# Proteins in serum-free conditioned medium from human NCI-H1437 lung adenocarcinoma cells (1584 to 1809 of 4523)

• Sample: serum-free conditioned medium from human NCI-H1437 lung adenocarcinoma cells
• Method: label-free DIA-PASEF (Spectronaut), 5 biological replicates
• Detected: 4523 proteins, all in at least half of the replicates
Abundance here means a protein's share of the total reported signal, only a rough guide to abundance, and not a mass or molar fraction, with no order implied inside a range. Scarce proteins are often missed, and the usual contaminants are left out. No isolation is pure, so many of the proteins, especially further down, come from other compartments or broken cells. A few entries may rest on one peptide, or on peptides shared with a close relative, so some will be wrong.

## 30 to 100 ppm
• AASDHPPT L-aminoadipate-semialdehyde dehydrogenase-phosphopantetheinyl transferase	usual location: cytoplasm and cytosol
• ACADM Medium-chain specific acyl-CoA dehydrogenase, mitochondrial	usual location: mitochondrion
• ACO2 Aconitate hydratase, mitochondrial	usual location: mitochondrion
• ADAR Double-stranded RNA-specific adenosine deaminase	usual location: cytoplasm and nucleus
• ADISSP Adipose-secreted signaling protein	usual location: secreted
• ADRM1 Proteasomal ubiquitin receptor ADRM1	usual location: cytoplasm and nucleus
• AGFG1 Arf-GAP domain and FG repeat-containing protein 1	usual location: nucleus and cytoplasmic vesicle
• AGL Glycogen debranching enzyme	usual location: cytoplasm
• AGT Angiotensinogen	usual location: secreted
• AHCYL1 S-adenosylhomocysteine hydrolase-like protein 1	usual location: endoplasmic reticulum and cytoplasm
• AIP AH receptor-interacting protein	usual location: cytoplasm
• AK6 Adenylate kinase isoenzyme 6	usual location: cytoplasm and nucleus
• ALPP Alkaline phosphatase, placental type	usual location: cell membrane
• ALS2CL ALS2 C-terminal-like protein	usual location: cytoplasm
• ANXA7 Annexin A7
• AP1M1 AP-1 complex subunit mu-1	usual location: Golgi and cytoplasmic vesicle
• ARF6 ADP-ribosylation factor 6	usual location: cytoplasm and cytosol
• ARFIP1 Arfaptin-1	usual location: Golgi
• ARPC1A Actin-related protein 2/3 complex subunit 1A	usual location: cytoplasm and cytoskeleton
• ARPC5L Actin-related protein 2/3 complex subunit 5-like protein	usual location: cytoplasm and cytoskeleton
• ATP6V1B2 V-type proton ATPase subunit B, brain isoform	usual location: apical cell membrane and melanosome
• BHMT Betaine--homocysteine S-methyltransferase 1	usual location: cytoplasm and cytosol
• BLMH Bleomycin hydrolase	usual location: cytoplasm and cytoplasmic granule
• C12orf57 Protein C10	usual location: cytoplasm
• CALD1 Caldesmon	usual location: cytoplasm and cytoskeleton
• CAPN1 Calpain-1 catalytic subunit	usual location: cytoplasm and cell membrane
• CARM1 Histone-arginine methyltransferase CARM1	usual location: nucleus and cytoplasm
• CASK Peripheral plasma membrane protein CASK	usual location: nucleus and cytoplasm
• CAT Catalase	usual location: peroxisome
• CAVIN1 Caveolae-associated protein 1	usual location: membrane and caveola
• CCDC124 Coiled-coil domain-containing protein 124	usual location: cytoplasm and cytoskeleton
• CCDC25 Coiled-coil domain-containing protein 25	usual location: cell membrane and endomembrane system
• CCDC43 Coiled-coil domain-containing protein 43
• CD81 CD81 antigen	usual location: cell membrane and basolateral cell membrane
• CDCP1 CUB domain-containing protein 1	usual location: cell membrane and secreted
• CDK2 Cyclin-dependent kinase 2	usual location: cytoplasm and cytoskeleton
• CEMIP2 Cell surface hyaluronidase CEMIP2	usual location: cell membrane
• CFH Complement factor H	usual location: secreted
• CIRBP Cold-inducible RNA-binding protein	usual location: nucleus and nucleoplasm
• CLN5 Bis(monoacylglycero)phosphate synthase CLN5	usual location: lysosome and membrane
• CNN3 Calponin-3
• CNP 2',3'-cyclic-nucleotide 3'-phosphodiesterase	usual location: membrane and melanosome
• COPG1 Coatomer subunit gamma-1	usual location: cytoplasm and Golgi
• COPS2 COP9 signalosome complex subunit 2	usual location: cytoplasm and nucleus
• COPS4 COP9 signalosome complex subunit 4	usual location: cytoplasm and nucleus
• COPS7A COP9 signalosome complex subunit 7a	usual location: cytoplasm and nucleus
• COPS8 COP9 signalosome complex subunit 8	usual location: cytoplasm and nucleus
• COX4I1 Cytochrome c oxidase subunit 4 isoform 1, mitochondrial	usual location: mitochondrion
• CR1L Complement component receptor 1-like protein	usual location: cytoplasm and membrane
• CRELD2 Protein disulfide isomerase CRELD2	usual location: endoplasmic reticulum
• CRIPT Cysteine-rich PDZ-binding protein	usual location: cytoplasm and synapse
• CRYBG1 Beta/gamma crystallin domain-containing protein 1
• CTNND1 Catenin delta-1	usual location: cell junction and adherens junction
• CYB5A Cytochrome b5	usual location: endoplasmic reticulum and microsome membrane
• CYFIP1 Cytoplasmic FMR1-interacting protein 1	usual location: cytoplasm and perinuclear region
• CZIB CXXC motif containing zinc binding protein
• DBN1 Drebrin	usual location: cytoplasm and cell projection
• DCTN2 Dynactin subunit 2	usual location: cytoplasm and cytoskeleton
• DCTN3 Dynactin subunit 3	usual location: cytoplasm and cytoskeleton
• DDX46 Probable ATP-dependent RNA helicase DDX46	usual location: nucleus and cajal body
• DNAJB1 DnaJ homolog subfamily B member 1	usual location: cytoplasm and nucleus
• DNASE1 Deoxyribonuclease-1	usual location: secreted and zymogen granule
• DNM2 Dynamin-2	usual location: cytoplasm and cytoskeleton
• DNPH1 5-hydroxymethyl-dUMP N-hydrolase	usual location: cytoplasm and nucleus
• DPP7 Dipeptidyl peptidase 2	usual location: lysosome and cytoplasmic vesicle
• DSP Desmoplakin	usual location: cell junction and desmosome
• DYNLL1 Dynein light chain 1, cytoplasmic	usual location: cytoplasm and cytoskeleton
• DYNLRB1 Dynein light chain roadblock-type 1	usual location: cytoplasm and cytoskeleton
• EFNB1 Ephrin-B1	usual location: cell membrane and membrane raft
• EFTUD2 116 kDa U5 small nuclear ribonucleoprotein component	usual location: nucleus
• EHD4 EH domain-containing protein 4	usual location: early endosome membrane and recycling endosome membrane
• EIF4A2 Eukaryotic initiation factor 4A-II
• EIPR1 EARP and GARP complex-interacting protein 1	usual location: Golgi
• EMG1 Ribosomal RNA small subunit methyltransferase NEP1	usual location: nucleus and nucleolus
• EPB41L1 Band 4.1-like protein 1	usual location: cytoplasm and cytoskeleton
• ESYT1 Extended synaptotagmin-1	usual location: endoplasmic reticulum and cell membrane
• FIP1L1 Pre-mRNA 3'-end-processing factor FIP1	usual location: nucleus
• FKBP9P1 Putative FK506-binding protein 9-like protein
• FLII Protein flightless-1 homolog	usual location: nucleus and cytoplasm
• GALE UDP-glucose 4-epimerase
• GCLC Glutamate--cysteine ligase catalytic subunit
• GCSH Glycine cleavage system H protein, mitochondrial	usual location: mitochondrion
• GNAS Guanine nucleotide-binding protein G(s) subunit alpha isoforms short	usual location: cell membrane
• GSN Gelsolin	usual location: cytoplasm and cytoskeleton
• H1-0 Histone H1.0	usual location: nucleus and chromosome
• HAT1 Histone acetyltransferase type B catalytic subunit	usual location: nucleus and mitochondrion
• HHIPL2 HHIP-like protein 2	usual location: secreted
• HNMT Histamine N-methyltransferase	usual location: cytoplasm
• HPCAL1 Hippocalcin-like protein 1	usual location: membrane
• HS3ST1 Heparan sulfate glucosamine 3-O-sulfotransferase 1	usual location: Golgi
• HSD17B10 3-hydroxyacyl-CoA dehydrogenase type-2	usual location: mitochondrion
• HSP90AA5P Putative heat shock protein HSP 90-alpha A5	usual location: cytoplasm
• IPO5 Importin-5	usual location: cytoplasm and nucleus
• IPO9 Importin-9	usual location: cytoplasm and nucleus
• ITGA1 Integrin alpha-1	usual location: membrane
• ITGA5 Integrin alpha-5	usual location: cell membrane and cell junction
• ITGB5 Integrin beta-5	usual location: cell membrane
• ITM2B Integral membrane protein 2B	usual location: Golgi and cell membrane
• KIFBP KIF-binding protein	usual location: cytoplasm and cytoskeleton
• KLK8 Kallikrein-8	usual location: secreted and cytoplasm
• KPNA4 Importin subunit alpha-3	usual location: cytoplasm and nucleus
• KPNA6 Importin subunit alpha-7
• LAD1 Ladinin-1	usual location: secreted and extracellular space
• LAMA3 Laminin subunit alpha-3	usual location: secreted and extracellular space
• LAP3 Cytosol aminopeptidase	usual location: cytoplasm
• LCMT1 Leucine carboxyl methyltransferase 1
• LHPP Phospholysine phosphohistidine inorganic pyrophosphate phosphatase	usual location: cytoplasm and nucleus
• LRPAP1 Alpha-2-macroglobulin receptor-associated protein	usual location: rough endoplasmic reticulum lumen and endoplasmic reticulum
• MACROD1 ADP-ribose glycohydrolase MACROD1	usual location: nucleus
• MAN1A2 Mannosyl-oligosaccharide 1,2-alpha-mannosidase IB	usual location: Golgi
• MARCKSL1 MARCKS-related protein	usual location: cytoplasm and cytoskeleton
• MATR3 Matrin-3	usual location: nucleus
• MCAM Cell surface glycoprotein MUC18	usual location: membrane
• MCM3 DNA replication licensing factor MCM3	usual location: nucleus and chromosome
• ME2 NAD-dependent malic enzyme, mitochondrial	usual location: mitochondrion
• MIA3 Transport and Golgi organization protein 1 homolog	usual location: endoplasmic reticulum
• MLEC Malectin	usual location: endoplasmic reticulum
• MORF4L2 Mortality factor 4-like protein 2	usual location: nucleus
• MRTO4 mRNA turnover protein 4 homolog	usual location: nucleus and nucleolus
• MT2A/MT1G/MT1X Metallothionein-2
• MTHFD2 Bifunctional methylenetetrahydrofolate dehydrogenase/cyclohydrolase, mitochondrial	usual location: mitochondrion
• MYO1B Unconventional myosin-Ib
• NAA25 N-alpha-acetyltransferase 25, NatB auxiliary subunit	usual location: cytoplasm
• NCR3LG1 Natural cytotoxicity triggering receptor 3 ligand 1	usual location: cell membrane
• NECTIN4 Nectin-4	usual location: cell membrane and cell junction
• NFYC Nuclear transcription factor Y subunit gamma	usual location: nucleus
• NIT1 Deaminated glutathione amidase	usual location: mitochondrion and cytoplasm
• NPLOC4 Nuclear protein localization protein 4 homolog	usual location: cytoplasm and cytosol
• NPTX1 Neuronal pentraxin-1	usual location: secreted and cytoplasmic vesicle
• NRDC Nardilysin	usual location: mitochondrion and cell projection
• NT5DC1 5'-nucleotidase domain-containing protein 1
• NUDT9 ADP-ribose pyrophosphatase, mitochondrial	usual location: mitochondrion
• NUP93 Nuclear pore complex protein Nup93	usual location: nucleus and nuclear pore complex
• OS9 Protein OS-9	usual location: endoplasmic reticulum
• PABPC4 Polyadenylate-binding protein 4	usual location: cytoplasm
• PAPSS2 Bifunctional 3'-phosphoadenosine 5'-phosphosulfate synthase 2
• PCSK6 Proprotein convertase subtilisin/kexin type 6	usual location: secreted and endoplasmic reticulum
• PDGFD Platelet-derived growth factor D	usual location: secreted
• PDXDC1 Pyridoxal-dependent decarboxylase domain-containing protein 1
• PFDN6 Prefoldin subunit 6
• PGM2L1 Glucose 1,6-bisphosphate synthase	usual location: cytoplasm and cytosol
• PGRMC1 Membrane-associated progesterone receptor component 1	usual location: microsome membrane and smooth endoplasmic reticulum membrane
• PIN4 Peptidyl-prolyl cis-trans isomerase NIMA-interacting 4	usual location: nucleus and nucleolus
• POFUT1 GDP-fucose protein O-fucosyltransferase 1	usual location: endoplasmic reticulum
• PPIE Peptidyl-prolyl cis-trans isomerase E	usual location: nucleus
• PPIH Peptidyl-prolyl cis-trans isomerase H	usual location: nucleus and cytoplasm
• PPM1A Protein phosphatase 1A	usual location: nucleus and cytoplasm
• PPM1B Protein phosphatase 1B	usual location: cytoplasm and cytosol
• PPP1R14B Protein phosphatase 1 regulatory subunit 14B	usual location: cytoplasm
• PPP2R5C Serine/threonine-protein phosphatase 2A 56 kDa regulatory subunit gamma isoform	usual location: nucleus and chromosome
• PPP4C Serine/threonine-protein phosphatase 4 catalytic subunit	usual location: cytoplasm and nucleus
• PRG4 Proteoglycan 4	usual location: secreted
• PRKACA cAMP-dependent protein kinase catalytic subunit alpha	usual location: cytoplasm and cell membrane
• PSMD10 26S proteasome non-ATPase regulatory subunit 10	usual location: cytoplasm and nucleus
• PSMD5 26S proteasome non-ATPase regulatory subunit 5
• PSME3 Proteasome activator complex subunit 3	usual location: nucleus and cytoplasm
• PSME3IP1 PSME3-interacting protein	usual location: nucleus
• PTPN11 Tyrosine-protein phosphatase non-receptor type 11	usual location: cytoplasm and nucleus
• PYCR2 Pyrroline-5-carboxylate reductase 2	usual location: cytoplasm and mitochondrion
• QPCT Glutaminyl-peptide cyclotransferase	usual location: secreted
• RAB21 Ras-related protein Rab-21	usual location: endoplasmic reticulum and Golgi
• RABGGTA Geranylgeranyl transferase type-2 subunit alpha
• RABGGTB Geranylgeranyl transferase type-2 subunit beta
• RCC1 Regulator of chromosome condensation	usual location: nucleus and chromosome
• RDH10 Retinol dehydrogenase 10	usual location: microsome membrane and endoplasmic reticulum
• RECQL ATP-dependent DNA helicase Q1	usual location: nucleus
• RMDN3 Regulator of microtubule dynamics protein 3	usual location: mitochondrion and cytoplasm
• RNF213 E3 ubiquitin-protein ligase RNF213	usual location: cytoplasm and cytosol
• RPL18A Large ribosomal subunit protein eL20	usual location: cytoplasm
• RPL24 Large ribosomal subunit protein eL24	usual location: cytoplasm
• RPL32 Large ribosomal subunit protein eL32	usual location: cytoplasm
• RPL7L1 Ribosomal protein uL30-like
• RPRD1B Regulation of nuclear pre-mRNA domain-containing protein 1B	usual location: nucleus
• RPS17 Small ribosomal subunit protein eS17	usual location: cytoplasm and nucleus
• RRM2 Ribonucleoside-diphosphate reductase subunit M2	usual location: cytoplasm and nucleus
• RRP9 U3 small nucleolar RNA-interacting protein 2	usual location: nucleus and nucleolus
• RSU1 Ras suppressor protein 1
• RTN4RL2 Reticulon-4 receptor-like 2	usual location: cell membrane and membrane raft
• SCAF4 SR-related and CTD-associated factor 4	usual location: nucleus
• SERF2 Small EDRK-rich factor 2
• SERINC5 Serine incorporator 5	usual location: cell membrane and cytoplasm
• SERPINB2 Plasminogen activator inhibitor 2	usual location: cytoplasm and secreted
• SERPINB9 Serpin B9	usual location: cytoplasm
• SF3A3 Splicing factor 3A subunit 3	usual location: nucleus
• SF3B1 Splicing factor 3B subunit 1	usual location: nucleus
• SGSH N-sulphoglucosamine sulphohydrolase	usual location: lysosome
• SH3GL1 Endophilin-A2	usual location: cytoplasm and early endosome membrane
• SLC16A1 Monocarboxylate transporter 1	usual location: cell membrane and basolateral cell membrane
• SLC25A3 Solute carrier family 25 member 3	usual location: mitochondrion
• SMARCC2 SWI/SNF complex subunit SMARCC2	usual location: nucleus
• SNAP23 Synaptosomal-associated protein 23	usual location: cell membrane and synapse
• SORL1 Sortilin-related receptor	usual location: Golgi and endosome membrane
• SPAG9 C-Jun-amino-terminal kinase-interacting protein 4	usual location: cytoplasm and perinuclear region
• SPARCL1 SPARC-like protein 1	usual location: secreted and extracellular space
• SRP14 Signal recognition particle 14 kDa protein	usual location: cytoplasm
• SRPRB Signal recognition particle receptor subunit beta	usual location: endoplasmic reticulum
• SUPT16H FACT complex subunit SPT16	usual location: nucleus and chromosome
• TACC2 Transforming acidic coiled-coil-containing protein 2	usual location: cytoplasm and nucleus
• TARDBP TAR DNA-binding protein 43	usual location: nucleus and cytoplasm
• TCEA1 Transcription elongation factor A protein 1	usual location: nucleus
• TCERG1 Transcription elongation regulator 1	usual location: nucleus
• TFAM Transcription factor A, mitochondrial	usual location: mitochondrion
• THRAP3 Thyroid hormone receptor-associated protein 3	usual location: nucleus and nucleoplasm
• TIMM8B Mitochondrial import inner membrane translocase subunit Tim8 B	usual location: mitochondrion
• TIMM9 Mitochondrial import inner membrane translocase subunit Tim9	usual location: mitochondrion
• TOM1 Target of Myb1 membrane trafficking protein	usual location: cytoplasm and endosome membrane
• TPX2 Targeting protein for Xklp2	usual location: nucleus and cytoplasm
• TSC22D1 TSC22 domain family protein 1	usual location: cytoplasm and nucleus
• TUBB3 Tubulin beta-3 chain	usual location: cytoplasm and cytoskeleton
• UAP1 UDP-N-acetylhexosamine pyrophosphorylase	usual location: cytoplasm and cytosol
• UBA2 SUMO-activating enzyme subunit 2	usual location: cytoplasm and nucleus
• UBA3 NEDD8-activating enzyme E1 catalytic subunit
• UBE2D2 Ubiquitin-conjugating enzyme E2 D2
• UBXN7 UBX domain-containing protein 7	usual location: nucleus
• UPF1 Regulator of nonsense transcripts 1	usual location: cytoplasm and p-body
• UQCRH Cytochrome b-c1 complex subunit 6, mitochondrial	usual location: mitochondrion
• USO1 General vesicular transport factor p115	usual location: cytoplasm and cytosol
• USP7 Ubiquitin carboxyl-terminal hydrolase 7	usual location: nucleus and cytoplasm
• VAV2 Guanine nucleotide exchange factor VAV2
• VPS4A Vacuolar protein sorting-associated protein 4A	usual location: late endosome membrane and midbody
• WASF2 Actin-binding protein WASF2	usual location: cytoplasm and cytoskeleton
• WDR5 WD repeat-containing protein 5	usual location: nucleus
• XPO1 Exportin-1	usual location: cytoplasm and nucleus
• XYLT2 Xylosyltransferase 2	usual location: Golgi and secreted
• YKT6 Synaptobrevin homolog YKT6	usual location: cytoplasm and cytosol
• ZBTB40 Zinc finger and BTB domain-containing protein 40	usual location: nucleus